== CG17041 (IP18102p) in Drosophila melanogaster ==

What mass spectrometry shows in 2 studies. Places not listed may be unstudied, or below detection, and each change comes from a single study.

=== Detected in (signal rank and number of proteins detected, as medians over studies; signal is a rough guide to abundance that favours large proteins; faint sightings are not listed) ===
• flight muscle; rank 950 of 2200 (1 study)

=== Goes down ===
• salm knockdown vs wild type — indirect flight muscles of adult Drosophila melanogaster — 1.7-fold (n=2)

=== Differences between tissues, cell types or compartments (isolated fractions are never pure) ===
• jump muscle vs flight muscle — Drosophila melanogaster — 1.4-fold higher (n=2)